# Bordetella pertussis BP1298 – Lipoate--protein ligase

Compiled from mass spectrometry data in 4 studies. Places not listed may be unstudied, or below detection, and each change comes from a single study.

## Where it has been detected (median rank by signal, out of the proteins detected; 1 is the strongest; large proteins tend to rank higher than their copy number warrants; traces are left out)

- cultured cells  #810 of 1500 (3 studies, 800 to 1100)

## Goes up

- Bordetella pertussis Tohama I cultured in Steiner-Scholte medium | iron-depleted vs iron-replete medium, wild type | quantified only in WT iron-depleted (n=4)
- Bordetella pertussis Tohama I bacterial cells grown in Stainer-Scholte medium | JN1 rplN 5'-UTR mutant vs wild type | 1.8-fold (n=3)

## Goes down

- Bordetella pertussis Tohama I cultured in Steiner-Scholte medium | hfq deletion vs wild type, both in iron-depleted medium | quantified only in WT iron-depleted (n=4)